== Citrulline (entries 1 to 252 of 756) ==

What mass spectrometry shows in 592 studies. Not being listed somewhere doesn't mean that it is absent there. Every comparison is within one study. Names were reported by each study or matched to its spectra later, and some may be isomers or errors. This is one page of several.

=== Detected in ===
- blood plasma (Homo sapiens) | 62 studies
- blood serum (Mus musculus) | 35 studies
- blood serum (Homo sapiens) | 34 studies
- liver (Mus musculus) | 34 studies
- blood plasma (Mus musculus) | 23 studies
- feces (Mus musculus) | 18 studies
- heart (Mus musculus) | 17 studies
- feces (Homo sapiens) | 16 studies
- urine (Homo sapiens) | 12 studies
- kidney (Mus musculus) | 11 studies
- cecal contents (Mus musculus) | 10 studies
- lung (Mus musculus) | 8 studies
- blood plasma (Rattus norvegicus) | 8 studies
- K562 cells (Homo sapiens) | 7 studies
- gastrocnemius muscle (Mus musculus) | 7 studies
- liver (Rattus norvegicus) | 7 studies
- red blood cells (Homo sapiens) | 6 studies
- cerebrospinal fluid (Homo sapiens) | 6 studies
- bone marrow-derived macrophages (Mus musculus) | 6 studies
- skeletal muscle (Mus musculus) | 6 studies
- brain (Mus musculus) | 6 studies
- liver (Homo sapiens) | 5 studies
- cerebrospinal fluid (Mus musculus) | 5 studies
- feces (microbial community with Homo sapiens) | 5 studies
- cultured cells (Escherichia coli) | 4 studies
- saliva (Homo sapiens) | 4 studies
- left ventricle (Homo sapiens) | 4 studies
- MCF7 cells (Homo sapiens) | 4 studies
- MDA-MB-231 cells (Homo sapiens) | 4 studies
- cecum (Mus musculus) | 4 studies
- CD8+ T cells (Mus musculus) | 4 studies
- spleen (Mus musculus) | 4 studies
- blood serum (Rattus norvegicus) | 4 studies
- hippocampus (Rattus norvegicus) | 4 studies
- cultured cells (Saccharomyces cerevisiae) | 4 studies
- cultured cells (Komagataella phaffii) | 3 studies
- retina (Mus musculus) | 3 studies
- quadriceps muscle (Mus musculus) | 3 studies
- urine (Mus musculus) | 3 studies
- colon (Mus musculus) | 3 studies
- hippocampus (Mus musculus) | 3 studies
- feces (microbial community with Mus musculus) | 3 studies
- whole plant (Arabidopsis thaliana) | 2 studies
- leaf (Arabidopsis thaliana) | 2 studies
- skeletal muscle (Bos taurus) | 2 studies
- L1 larva (Caenorhabditis elegans) | 2 studies
- blood serum (Canis lupus familiaris) | 2 studies
- larva (Danio rerio) | 2 studies
- liver (Danio rerio) | 2 studies
- whole body (Drosophila melanogaster) | 2 studies
- head (Drosophila melanogaster) | 2 studies
- breast cancer cell lines (Homo sapiens) | 2 studies
- kidney cancer cell lines (Homo sapiens) | 2 studies
- liver cancer cell lines (Homo sapiens) | 2 studies
- prostate cancer cell lines (Homo sapiens) | 2 studies
- stool (Homo sapiens) | 2 studies
- blood (Homo sapiens) | 2 studies
- sputum (Homo sapiens) | 2 studies
- pancreas (Homo sapiens) | 2 studies
- AML cell lines (Homo sapiens) | 2 studies
- skeletal muscle (Homo sapiens) | 2 studies
- breast milk (Homo sapiens) | 2 studies
- multiple myeloma cells (Homo sapiens) | 2 studies
- platelets (Homo sapiens) | 2 studies
- CAR T cells (Homo sapiens) | 2 studies
- xenograft tumor (Homo sapiens with Mus musculus) | 2 studies
- U2OS cells (Homo sapiens) | 2 studies
- right ventricle (Homo sapiens) | 2 studies
- cerebellum (Homo sapiens) | 2 studies
- HEK293T cells (Homo sapiens) | 2 studies
- A549 cells (Homo sapiens) | 2 studies
- SEM cells (Homo sapiens) | 2 studies
- placenta (Mus musculus) | 2 studies
- bone marrow (Mus musculus) | 2 studies
- soleus muscle (Mus musculus) | 2 studies
- small intestine contents (Mus musculus) | 2 studies
- brown adipose tissue (Mus musculus) | 2 studies
- CD4+ T cells (Mus musculus) | 2 studies
- macrophages (Mus musculus) | 2 studies
- peritoneal macrophages (Mus musculus) | 2 studies
- red blood cells (Mus musculus) | 2 studies
- colon contents (Mus musculus) | 2 studies
- frontal cortex (Mus musculus) | 2 studies
- infected red blood cells (Plasmodium falciparum with Homo sapiens) | 2 studies
- cecum (Rattus norvegicus) | 2 studies
- hypothalamus (Rattus norvegicus) | 2 studies
- heart (Rattus norvegicus) | 2 studies
- right ventricle (Rattus norvegicus) | 2 studies
- lung (Rattus norvegicus) | 2 studies
- cultured cells (Streptococcus mutans) | 2 studies
- sea ice (microbial community) | 2 studies
- seawater (microbial community) | 2 studies
- surface seawater (microbial community) | 2 studies
- cultured cells (Acinetobacter johnsonii) | 1 study
- cultured cells (Acinetobacter radioresistens) | 1 study
- eggs (Aedes albopictus) | 1 study
- edible part (Allium cepa) | 1 study
- edible part (Allium sativum) | 1 study
- bulb (Allium sativum) | 1 study
- whole animal (Aphaenogaster picea) | 1 study
- whole body (Apis mellifera) | 1 study
- brain (Apis mellifera) | 1 study
- seedling shoots (Arabidopsis thaliana) | 1 study
- seedling (Arabidopsis thaliana) | 1 study
- inflorescence (Arabidopsis thaliana) | 1 study
- root (Arabidopsis thaliana) | 1 study
- cultured cells (Auxenochlorella protothecoides) | 1 study
- merozoites (Babesia divergens) | 1 study
- cultured cells (Bacillus subtilis) | 1 study
- cultured cells (Bacteroides fragilis) | 1 study
- cultured cells (Bacteroides thetaiotaomicron) | 1 study
- edible part (Beta vulgaris) | 1 study
- blood serum (Bos indicus) | 1 study
- blood serum (Bos taurus) | 1 study
- blood plasma (Bos taurus) | 1 study
- uterine fluid (Bos taurus) | 1 study
- root (Brassica napus with Plasmodiophora brassicae) | 1 study
- whole animal (Caenorhabditis elegans) | 1 study
- cultured cells (Candida albicans) | 1 study
- duodenum (Canis lupus familiaris) | 1 study
- ileum (Canis lupus familiaris) | 1 study
- colon (Canis lupus familiaris) | 1 study
- rectum (Canis lupus familiaris) | 1 study
- MDCK cells (Canis lupus familiaris) | 1 study
- blood plasma (Canis lupus familiaris) | 1 study
- feces (Canis lupus familiaris) | 1 study
- blood plasma (Capra hircus) | 1 study
- milk (Capra hircus) | 1 study
- edible part (Capsicum annuum) | 1 study
- algal tissue (Chondrus crispus) | 1 study
- edible part (Cicer arietinum) | 1 study
- galia melon (Cucumis melo) | 1 study
- fruit (Cucumis sativus) | 1 study
- root (Cynodon transvaalensis with Belonolaimus longicaudatus) | 1 study
- embryo (Danio rerio) | 1 study
- brain (Danio rerio) | 1 study
- eye (Danio rerio) | 1 study
- fin (Danio rerio) | 1 study
- heart (Danio rerio) | 1 study
- intestine (Danio rerio) | 1 study
- muscle (Danio rerio) | 1 study
- blood serum (Danio rerio) | 1 study
- edible part (Daucus carota) | 1 study
- larva (Drosophila melanogaster) | 1 study
- whole body (Drosophila pseudoobscura) | 1 study
- whole body (Drosophila sechellia) | 1 study
- whole body (Drosophila simulans) | 1 study
- larva (Duponchelia fovealis with Beauveria bassiana) | 1 study
- cultured cells (Eggerthella lenta) | 1 study
- fruit (Eriobotrya japonica) | 1 study
- feces (Felis catus) | 1 study
- edible part (Fragaria x ananassa) | 1 study
- fruit (Fragaria x ananassa) | 1 study
- cultured cells (Fusobacterium nucleatum) | 1 study
- edible part (Glycine max) | 1 study
- latex (Hevea brasiliensis) | 1 study
- autonomic ganglia cancer cell lines (Homo sapiens) | 1 study
- biliary tract cancer cell lines (Homo sapiens) | 1 study
- bone cancer cell lines (Homo sapiens) | 1 study
- central nervous system cancer cell lines (Homo sapiens) | 1 study
- endometrium cancer cell lines (Homo sapiens) | 1 study
- haematopoietic and lymphoid cancer cell lines (Homo sapiens) | 1 study
- large intestine cancer cell lines (Homo sapiens) | 1 study
- lung cancer cell lines (Homo sapiens) | 1 study
- esophagus cancer cell lines (Homo sapiens) | 1 study
- ovary cancer cell lines (Homo sapiens) | 1 study
- pancreas cancer cell lines (Homo sapiens) | 1 study
- pleura cancer cell lines (Homo sapiens) | 1 study
- salivary gland cancer cell lines (Homo sapiens) | 1 study
- skin cancer cell lines (Homo sapiens) | 1 study
- soft tissue cancer cell lines (Homo sapiens) | 1 study
- stomach cancer cell lines (Homo sapiens) | 1 study
- thyroid cancer cells (Homo sapiens) | 1 study
- upper aerodigestive tract cancer cell lines (Homo sapiens) | 1 study
- urinary tract cancer cells (Homo sapiens) | 1 study
- infant stool (Homo sapiens) | 1 study
- skin (Homo sapiens) | 1 study
- PLC cells (Homo sapiens) | 1 study
- cord blood serum (Homo sapiens) | 1 study
- vaginal fluid (Homo sapiens) | 1 study
- SNU-668 cells (Homo sapiens) | 1 study
- natural killer cells (Homo sapiens) | 1 study
- scalp (Homo sapiens) | 1 study
- prostate (Homo sapiens) | 1 study
- bone marrow plasma (Homo sapiens) | 1 study
- pancreatic cyst fluid (Homo sapiens) | 1 study
- muscle (Homo sapiens) | 1 study
- HT-29 cells (Homo sapiens) | 1 study
- HepG2 cells (Homo sapiens) | 1 study
- B-cell ALL cell lines (Homo sapiens) | 1 study
- B-cell lymphoma cell lines (Homo sapiens) | 1 study
- CML cell lines (Homo sapiens) | 1 study
- Ewing sarcoma cell lines (Homo sapiens) | 1 study
- T-cell ALL cell lines (Homo sapiens) | 1 study
- T-cell lymphoma cell lines (Homo sapiens) | 1 study
- bile duct cancer cell lines (Homo sapiens) | 1 study
- chondrosarcoma cell lines (Homo sapiens) | 1 study
- colorectal cancer cell lines (Homo sapiens) | 1 study
- endometrial cancer cell lines (Homo sapiens) | 1 study
- esophageal cancer cell lines (Homo sapiens) | 1 study
- giant cell tumor cells (Homo sapiens) | 1 study
- glioma cells (Homo sapiens) | 1 study
- other leukemia cell lines (Homo sapiens) | 1 study
- NSCLC cell lines (Homo sapiens) | 1 study
- small cell lung cancer cells (Homo sapiens) | 1 study
- Burkitt lymphoma cell lines (Homo sapiens) | 1 study
- diffuse large B-cell lymphoma cell lines (Homo sapiens) | 1 study
- Hodgkin lymphoma cell lines (Homo sapiens) | 1 study
- medulloblastoma cell lines (Homo sapiens) | 1 study
- melanoma cell lines (Homo sapiens) | 1 study
- mesothelioma cell lines (Homo sapiens) | 1 study
- neuroblastoma cell lines (Homo sapiens) | 1 study
- osteosarcoma cell lines (Homo sapiens) | 1 study
- ovarian cancer cell lines (Homo sapiens) | 1 study
- pancreatic cancer cell lines (Homo sapiens) | 1 study
- skin fibroblasts (Homo sapiens) | 1 study
- cord blood plasma (Homo sapiens) | 1 study
- HTR-8/SVneo cells (Homo sapiens) | 1 study
- blood serum (Homo sapiens with Plasmodium falciparum) | 1 study
- fibroblasts (Homo sapiens) | 1 study
- OVCAR-8 cells (Homo sapiens) | 1 study
- NCI/ADR-RES cells (Homo sapiens) | 1 study
- jejunum lumen (Homo sapiens) | 1 study
- 8988T cells (Homo sapiens) | 1 study
- melanoma xenograft tumor (Homo sapiens with Mus musculus) | 1 study
- blood platelets (Homo sapiens) | 1 study
- induced pluripotent stem cells (Homo sapiens) | 1 study
- HK-2 cells (Homo sapiens) | 1 study
- 786-O cells (Homo sapiens) | 1 study
- 786-M1A cells (Homo sapiens) | 1 study
- 786-M2A cells (Homo sapiens) | 1 study
- HOG cells (Homo sapiens) | 1 study
- brain organoids (Homo sapiens) | 1 study
- monocyte-derived macrophages (Homo sapiens) | 1 study
- monocyte-derived macrophages (Homo sapiens with Leishmania donovani) | 1 study
- midbrain organoids (Homo sapiens) | 1 study
- intestinal lumen (Homo sapiens) | 1 study
- neutrophils (Homo sapiens) | 1 study
- thyroid (Homo sapiens) | 1 study
- fallopian tube epithelial cells (Homo sapiens) | 1 study
- ovarian cancer cells (Homo sapiens) | 1 study
- A375 cells (Homo sapiens) | 1 study
- A549 cells (Homo sapiens with Rickettsia parkeri) | 1 study
- amniotic fluid (Homo sapiens) | 1 study
- inferior temporal gyrus (Homo sapiens) | 1 study
- ICC21 cells (Homo sapiens) | 1 study
- prostate tumor xenograft (Homo sapiens with Mus musculus) | 1 study
- esophagus (Homo sapiens) | 1 study
- KURAMOCHI cells (Homo sapiens) | 1 study
- feces (Homo sapiens with Campylobacter) | 1 study
- primary tumor (Homo sapiens) | 1 study
- metastatic tumor (Homo sapiens) | 1 study